Title: LOC542421 (Calnexin homolog2) in Zea mays

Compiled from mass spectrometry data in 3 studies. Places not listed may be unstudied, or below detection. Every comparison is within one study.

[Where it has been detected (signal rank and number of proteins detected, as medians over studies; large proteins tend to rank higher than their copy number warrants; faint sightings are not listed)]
root (Zea mays with Herbaspirillum seropedicae) [rank 200 of 1000 (1 study)]
root [rank 720 of 1700 (2 studies, 590 to 850)]

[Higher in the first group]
leaves of popcorn maize seedlings of the osmotic-tolerant inbred line 1824-2; PEG osmotic stress vs control in tolerant line: 5-fold (n=3)
leaves of popcorn maize seedlings of the osmotic-sensitive inbred line 1877-3; PEG osmotic stress vs control in sensitive line: 2.3-fold (n=3)

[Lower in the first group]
roots of maize seedlings (var. Dekalb 7815) grown in CaCl2 solution; Herbaspirillum seropedicae HRC54 inoculation vs uninoculated: 1.5-fold (n=3)